Title: Polar metabolites in lung of sedentary adult female F344 rats

Whole lungs were taken from six-month-old female Fischer 344 rats that served as sedentary controls in an eight-week treadmill endurance training study. These rats were placed on a stationary treadmill for 15 minutes a day, five days a week. Tissue powder was extracted and profiled by ion-pair reversed-phase liquid chromatography with negative-mode mass spectrometry, which favours charged metabolites such as nucleotides, sugar phosphates and organic acids.

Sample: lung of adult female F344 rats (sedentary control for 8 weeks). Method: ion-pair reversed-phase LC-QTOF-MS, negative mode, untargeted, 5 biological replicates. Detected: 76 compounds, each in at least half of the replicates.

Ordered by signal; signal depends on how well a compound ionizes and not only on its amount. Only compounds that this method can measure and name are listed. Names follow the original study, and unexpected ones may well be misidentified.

- Glutathione disulfide
- ATP
- AMP
- UDP-N-acetylglucosamine
- ADP
- Taurine
- NAD+
- UDP-glucose
- UTP
- Hexose phosphate
- Lactic acid
- UMP
- Leucine or Isoleucine
- UDP-glucuronic acid
- GTP
- Citric acid or Isocitric acid
- UDP
- Leucine
- Glutathione
- Tyrosine
- N-Acetylglucosamine 1-phosphate
- GMP
- Tryptophan
- NADP+
- Glutamic acid
- FAD
- GDP
- Glutamine
- Fructose 6-phosphate
- Sedoheptulose 7-phosphate
- Isoleucine
- Hexose
- Glycerol 3-phosphate
- Valine
- Methionine
- Phosphocreatine
- CMP
- Phenylalanine
- Aspartic acid
- NADH
- Pentose phosphate
- Glucose
- Malic acid
- Fructose 1,6-bisphosphate
- Pyruvic acid
- 2-Phosphoglyceric acid or 3-Phosphoglyceric acid
- Succinic acid
- Adenosine
- Alanine
- Threonine
- IMP
- Proline
- Pantothenic acid
- 6-Phosphogluconic acid
- Xanthine
- Creatine
- Asparagine
- Inosine
- Ribose 5-phosphate
- Fumaric acid
- Gluconic acid
- Histidine
- Hypoxanthine
- Phosphoserine
- Citrulline
- Ornithine
- NADPH
- Phosphoenolpyruvic acid
- Erythrose 4-phosphate
- 2-Oxoglutaric acid
- Arginine
- Acetyl-CoA
- Dihydroxyacetone phosphate
- Deoxyuridine
- Creatinine
- Homocysteic acid

Glutathione disulfide, adenine nucleotides, nucleotide sugars such as UDP-N-acetylglucosamine and UDP-glucose, and taurine give the strongest signals. Glutathione disulfide far exceeds reduced glutathione, which more likely reflects oxidation during extraction than the redox state in living lung. Peak areas depend on how well each compound ionizes, and lung tissue carries blood, so the ranking is not a direct measure of tissue concentration.